**SM with a 20:2 acyl chain**

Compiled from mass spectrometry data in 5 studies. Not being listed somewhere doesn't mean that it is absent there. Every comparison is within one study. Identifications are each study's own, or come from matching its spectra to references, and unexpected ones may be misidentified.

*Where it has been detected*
- liver (Mus musculus) — 2 studies
- blood serum (Homo sapiens) — 1 study
- blood plasma (Rattus norvegicus) — 1 study
- blood serum (Rattus norvegicus) — 1 study

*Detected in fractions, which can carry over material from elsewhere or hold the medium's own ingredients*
- endometrial mesenchymal stem cells, culture medium (Homo sapiens) — 1 study